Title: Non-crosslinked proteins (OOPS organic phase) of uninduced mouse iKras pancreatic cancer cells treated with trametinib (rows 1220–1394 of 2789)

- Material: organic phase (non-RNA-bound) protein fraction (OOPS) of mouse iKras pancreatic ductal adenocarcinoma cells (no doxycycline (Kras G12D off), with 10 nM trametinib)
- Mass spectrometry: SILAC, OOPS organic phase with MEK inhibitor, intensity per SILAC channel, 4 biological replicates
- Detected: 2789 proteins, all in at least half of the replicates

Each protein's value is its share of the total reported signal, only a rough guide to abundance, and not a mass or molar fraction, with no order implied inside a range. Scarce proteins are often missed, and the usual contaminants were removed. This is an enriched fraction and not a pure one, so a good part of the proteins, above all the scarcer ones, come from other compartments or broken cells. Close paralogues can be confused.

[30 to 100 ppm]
Abi1 (Abl interactor 1); Acsf2 (Medium-chain acyl-CoA ligase ACSF2, mitochondrial): usual location: mitochondrion; Ap2a1 (AP-2 complex subunit alpha-1): usual location: cell membrane and membrane; Apool (MICOS complex subunit Mic27): usual location: mitochondrion; Arf4 (ADP-ribosylation factor 4): usual location: Golgi and membrane; Arfip1 (Arfaptin-1): usual location: Golgi; Arl1 (ADP-ribosylation factor-like protein 1): usual location: Golgi and membrane; Arpc1a (Actin-related protein 2/3 complex subunit 1A): usual location: cytoplasm and cytoskeleton; Arpp19 (cAMP-regulated phosphoprotein 19): usual location: cytoplasm; Asl (Argininosuccinate lyase); Atad3a (ATPase family AAA domain-containing protein 3A): usual location: mitochondrion; Atp6v0d1 (V-type proton ATPase subunit d 1): usual location: membrane and lysosome; Atp6v1c1 (V-type proton ATPase subunit C 1): usual location: cytoplasmic vesicle and secretory vesicle; Bag2 (BAG family molecular chaperone regulator 2); Baz1b (Tyrosine-protein kinase BAZ1B): usual location: nucleus; Bop1 (Ribosome biogenesis protein BOP1): usual location: nucleus and nucleolus; Bzw2 (eIF5-mimic protein 1): usual location: cytoplasm; Capn1 (Calpain-1 catalytic subunit): usual location: cytoplasm and cell membrane; Carhsp1 (Calcium-regulated heat stable protein 1): usual location: cytoplasm and p-body; Carm1 (Histone-arginine methyltransferase CARM1): usual location: nucleus and cytoplasm; Cbx5 (Chromobox protein homolog 5): usual location: nucleus and chromosome; Cdc73 (Parafibromin): usual location: nucleus; Cdk19/Cdk8 (Cyclin-dependent kinase 19): usual location: cytoplasm and perinuclear region; Cdk6 (Cyclin-dependent kinase 6): usual location: cytoplasm and nucleus; Chchd3 (MICOS complex subunit Mic19): usual location: mitochondrion and cytoplasm; Comt (Catechol O-methyltransferase): usual location: cytoplasm and cell membrane; Copg2 (Coatomer subunit gamma-2): usual location: cytoplasm and cytosol.
Cops6 (COP9 signalosome complex subunit 6): usual location: cytoplasm and nucleus; Cox6c (Cytochrome c oxidase subunit 6C): usual location: mitochondrion; Crkl (Crk-like protein); Csnk1a1 (Casein kinase I isoform alpha): usual location: cytoplasm and cytoskeleton; Ctsl (Procathepsin L): usual location: lysosome and apical cell membrane; Cul1 (Cullin-1); Cul4a (Cullin-4A); Cycs (Cytochrome c, somatic): usual location: mitochondrion; Dbt (Lipoamide acyltransferase component of branched-chain alpha-keto acid dehydrogenase complex, mitochondrial): usual location: mitochondrion; Dhfr (Dihydrofolate reductase): usual location: mitochondrion and cytoplasm; Dnajb11 (DnaJ homolog subfamily B member 11): usual location: endoplasmic reticulum; Dnajc10 (DnaJ homolog subfamily C member 10): usual location: endoplasmic reticulum; Dohh (Deoxyhypusine hydroxylase); Dpm1 (Dolichol-phosphate mannosyltransferase subunit 1): usual location: endoplasmic reticulum; Drg2 (Developmentally-regulated GTP-binding protein 2): usual location: nucleus and cytoplasm; Dync1li1 (Cytoplasmic dynein 1 light intermediate chain 1): usual location: cytoplasm and chromosome; Eef1e1 (Eukaryotic translation elongation factor 1 epsilon-1): usual location: cytoplasm and nucleus; Enoph1 (Enolase-phosphatase E1): usual location: cytoplasm and nucleus; F11r (Junctional adhesion molecule A): usual location: cell junction and tight junction; Fads2 (Acyl-CoA 6-desaturase): usual location: endoplasmic reticulum; Fah (Fumarylacetoacetase); Fam107b (Protein FAM107B); Fam114a2 (Protein FAM114A2); Fam91a1 (Protein FAM91A1): usual location: Golgi and cytoplasmic vesicle; Fen1 (Flap endonuclease 1): usual location: nucleus and nucleolus; Fubp1 (Far upstream element-binding protein 1): usual location: nucleus; Gaa (Lysosomal alpha-glucosidase): usual location: lysosome.
Galk1 (Galactokinase); Gatd3 (Glutamine amidotransferase-like class 1 domain-containing protein 3, mitochondrial): usual location: mitochondrion; Gcat (2-amino-3-ketobutyrate coenzyme A ligase, mitochondrial): usual location: mitochondrion and nucleus; Gfm1 (Elongation factor G, mitochondrial): usual location: mitochondrion; Gigyf2 (GRB10-interacting GYF protein 2); Gltp (Glycolipid transfer protein): usual location: cytoplasm; Gnaq (Guanine nucleotide-binding protein G(q) subunit alpha): usual location: cell membrane and Golgi; Hdac2 (Histone deacetylase 2): usual location: nucleus and cytoplasm; Hexb (Beta-hexosaminidase subunit beta): usual location: lysosome and cytoplasmic vesicle; Hspa14 (Heat shock 70 kDa protein 14): usual location: cytoplasm and cytosol; Hypk (Huntingtin-interacting protein K): usual location: nucleus and cytoplasm; Idh3b (Isocitrate dehydrogenase); Itga6 (Integrin alpha-6): usual location: cell membrane; Khdrbs1 (KH domain-containing, RNA-binding, signal transduction-associated protein 1): usual location: nucleus and cytoplasm; Kpna1 (Importin subunit alpha-5): usual location: cytoplasm and nucleus; Larp1 (La-related protein 1): usual location: cytoplasm and cytoplasmic granule; Lims1 (LIM and senescent cell antigen-like-containing domain protein 1): usual location: cell junction and focal adhesion; Lrrc40 (Leucine-rich repeat-containing protein 40); Lrrfip1 (Leucine-rich repeat flightless-interacting protein 1): usual location: nucleus and cytoplasm; Lsm3 (U6 snRNA-associated Sm-like protein LSm3): usual location: nucleus; Lss (Lanosterol synthase): usual location: endoplasmic reticulum; Map1b (Microtubule-associated protein 1B): usual location: cytoplasm and cytoskeleton; Map2 (Microtubule-associated protein 2): usual location: cytoplasm and cytoskeleton; Mbnl1 (Muscleblind-like protein 1): usual location: nucleus and cytoplasm; Metap1 (Methionine aminopeptidase 1): usual location: cytoplasm; Mgst3 (Glutathione S-transferase 3, mitochondrial): usual location: mitochondrion; Minpp1 (Multiple inositol polyphosphate phosphatase 1): usual location: endoplasmic reticulum and secreted.
Mix23 (Protein MIX23); Mov10 (Putative helicase MOV-10): usual location: cytoplasm and p-body; Mpst (3-mercaptopyruvate sulfurtransferase): usual location: cytoplasm and mitochondrion; Mrps23 (Small ribosomal subunit protein mS23): usual location: mitochondrion; Mrps30 (Large ribosomal subunit protein mL65): usual location: mitochondrion; Mrps7 (Small ribosomal subunit protein uS7m): usual location: mitochondrion; Msh2 (DNA mismatch repair protein Msh2): usual location: nucleus and chromosome; Myadm (Myeloid-associated differentiation marker): usual location: membrane; Nae1 (NEDD8-activating enzyme E1 regulatory subunit): usual location: cell membrane; Nap1l4 (Nucleosome assembly protein 1-like 4): usual location: nucleus and cytoplasm; Ncapd2 (Condensin complex subunit 1): usual location: nucleus and cytoplasm; Ndufa2 (NADH dehydrogenase [ubiquinone] 1 alpha subcomplex subunit 2): usual location: mitochondrion; Ndufa5 (NADH dehydrogenase [ubiquinone] 1 alpha subcomplex subunit 5): usual location: mitochondrion; Ndufb4 (NADH dehydrogenase [ubiquinone] 1 beta subcomplex subunit 4): usual location: mitochondrion; Nfkb2 (Nuclear factor NF-kappa-B p100 subunit): usual location: nucleus and cytoplasm; Nutf2 (Nuclear transport factor 2): usual location: cytoplasm and cytosol; Osbp (Oxysterol-binding protein 1): usual location: cytoplasm and cytosol; P10404 (MLV-related proviral Env polyprotein): usual location: virion membrane and cell membrane; Papss2 (Bifunctional 3'-phosphoadenosine 5'-phosphosulfate synthase 2); Pdcd11 (Protein RRP5 homolog): usual location: nucleus and nucleolus; Pds5b (Sister chromatid cohesion protein PDS5 homolog B): usual location: nucleus; Pdxdc1 (Pyridoxal-dependent decarboxylase domain-containing protein 1); Pes1 (Pescadillo homolog): usual location: nucleus and nucleolus; Pin1 (Peptidyl-prolyl cis-trans isomerase NIMA-interacting 1): usual location: nucleus and cytoplasm; Pitpna (Phosphatidylinositol transfer protein alpha isoform): usual location: cytoplasm and nucleus; Pla2g4a (Cytosolic phospholipase A2): usual location: cytoplasm and Golgi; Plaa (Phospholipase A-2-activating protein): usual location: nucleus and cytoplasm.
Plcb3 (1-phosphatidylinositol 4,5-bisphosphate phosphodiesterase beta-3): usual location: cytoplasm and membrane; Plscr3 (Phospholipid scramblase 3): usual location: mitochondrion and nucleus; Pmpcb (Mitochondrial-processing peptidase subunit beta): usual location: mitochondrion; Polr2a (DNA-directed RNA polymerase II subunit RPB1): usual location: nucleus and cytoplasm; Polr2b (DNA-directed RNA polymerase II subunit RPB2): usual location: nucleus; Ppp1r2 (Protein phosphatase inhibitor 2); Ppp1r7 (Protein phosphatase 1 regulatory subunit 7): usual location: nucleus; Ppp2r2a/Ppp2r2d (Serine/threonine-protein phosphatase 2A 55 kDa regulatory subunit B alpha isoform); Praf2 (PRA1 family protein 2): usual location: endosome membrane; Prkaa1 (5'-AMP-activated protein kinase catalytic subunit alpha-1): usual location: cytoplasm and nucleus; Prkar2a (cAMP-dependent protein kinase type II-alpha regulatory subunit): usual location: cytoplasm and cell membrane; Prpf6 (Pre-mRNA-processing factor 6): usual location: nucleus and nucleoplasm; Psip1 (PC4 and SFRS1-interacting protein): usual location: nucleus; Pspc1 (Paraspeckle component 1): usual location: nucleus and nucleolus; Psph (Phosphoserine phosphatase): usual location: cytoplasm and cytosol; Pycr3 (Pyrroline-5-carboxylate reductase 3): usual location: cytoplasm; Q91V76 (Ester hydrolase C11orf54 homolog): usual location: nucleus and cytoplasm; Rab31/Rab22a (Ras-related protein Rab-31): usual location: early endosome and Golgi; Rab5b (Ras-related protein Rab-5B): usual location: cell membrane and early endosome membrane; Rai14 (Ankycorbin): usual location: cytoplasm and cytoskeleton; Rbbp7 (Histone-binding protein RBBP7): usual location: nucleus; Rbm15b (Putative RNA-binding protein 15B): usual location: nucleus and nucleoplasm; Sar1b (Small COPII coat GTPase SAR1B): usual location: endoplasmic reticulum and Golgi; Sec22b (Vesicle-trafficking protein SEC22b): usual location: endoplasmic reticulum and Golgi; Sec23a (Protein transport protein Sec23A): usual location: cytoplasmic vesicle and copii-coated vesicle membrane; Sgpl1 (Sphingosine-1-phosphate lyase 1): usual location: endoplasmic reticulum; Sh3bgrl3 (SH3 domain-binding glutamic acid-rich-like protein 3): usual location: cytoplasm and cytosol.
Sh3glb2 (Endophilin-B2): usual location: cytoplasm; Sh3pxd2b (SH3 and PX domain-containing protein 2B): usual location: cytoplasm and cell projection; Shc1 (SHC-transforming protein 1): usual location: cytoplasm and cell junction; Skp1 (S-phase kinase-associated protein 1); Slc12a7 (Solute carrier family 12 member 7): usual location: cell membrane; Slc27a4 (Long-chain fatty acid transport protein 4): usual location: endoplasmic reticulum; Smad3/Smad9 (Mothers against decapentaplegic homolog 3): usual location: cytoplasm and nucleus; Smarca4 (SWI/SNF-related matrix-associated actin-dependent regulator of chromatin subfamily A member 4): usual location: nucleus; Smarce1 (SWI/SNF-related matrix-associated actin-dependent regulator of chromatin subfamily E member 1): usual location: nucleus; Smc1a (Structural maintenance of chromosomes protein 1A): usual location: nucleus and chromosome; Snrnp40 (U5 small nuclear ribonucleoprotein 40 kDa protein): usual location: nucleus; Snrpf (Small nuclear ribonucleoprotein F): usual location: cytoplasm and cytosol; Snw1 (SNW domain-containing protein 1): usual location: nucleus; Sqstm1 (Sequestosome-1): usual location: cytoplasmic vesicle and autophagosome; Srpra (Signal recognition particle receptor subunit alpha): usual location: endoplasmic reticulum; Srrm1 (Serine/arginine repetitive matrix protein 1): usual location: nucleus; Srrm2 (Serine/arginine repetitive matrix protein 2): usual location: nucleus; Ssr1 (Translocon-associated protein subunit alpha): usual location: endoplasmic reticulum; Stard10 (START domain-containing protein 10): usual location: cell projection and cilium; Syap1 (Synapse-associated protein 1): usual location: cytoplasm and perinuclear region; Tbc1d15 (TBC1 domain family member 15): usual location: cytoplasm; Tcerg1 (Transcription elongation regulator 1): usual location: nucleus; Tcp11l1 (T-complex protein 11-like protein 1); Tigar (Fructose-2,6-bisphosphatase TIGAR): usual location: cytoplasm and nucleus; Tm9sf3 (Transmembrane 9 superfamily member 3): usual location: membrane; Tmed10 (Transmembrane emp24 domain-containing protein 10): usual location: endoplasmic reticulum and Golgi; Tmed7 (Transmembrane emp24 domain-containing protein 7).
Ttc1 (Tetratricopeptide repeat protein 1); Uba3 (NEDD8-activating enzyme E1 catalytic subunit); Ube2h (Ubiquitin-conjugating enzyme E2 H); Ubl4a (Ubiquitin-like protein 4A): usual location: cytoplasm and cytosol; Urod (Uroporphyrinogen decarboxylase): usual location: cytoplasm and cytosol; Utrn (Utrophin); Washc2 (WASH complex subunit 2): usual location: early endosome membrane and cell membrane; Xpo5 (Exportin-5): usual location: nucleus and cytoplasm; Yars1 (Tyrosine--tRNA ligase, cytoplasmic): usual location: cytoplasm and nucleus; Ykt6 (Synaptobrevin homolog YKT6): usual location: cytoplasm and cytosol; Zc3h15 (Zinc finger CCCH domain-containing protein 15): usual location: cytoplasm and nucleus; Znf207 (BUB3-interacting and GLEBS motif-containing protein ZNF207): usual location: nucleus and chromosome; Znf706 (Zinc finger protein 706): usual location: cytoplasm and nucleus.